Ankrd6 (Ankyrin repeat domain-containing protein 6), Mus musculus

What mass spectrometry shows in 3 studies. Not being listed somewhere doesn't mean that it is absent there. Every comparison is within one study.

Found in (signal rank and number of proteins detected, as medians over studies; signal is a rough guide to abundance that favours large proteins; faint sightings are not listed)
* frontal cortex: no. 630 of 4200 (1 study)
* kidney glomerulus: no. 5500 of 8800 (1 study)

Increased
* brain of C57BL/6J mice | 4 weeks vs 1 week of age | 2.8-fold (n=9)
* spleen of C57BL/6J mice | 4 weeks vs 1 week of age | 3.3-fold (n=10)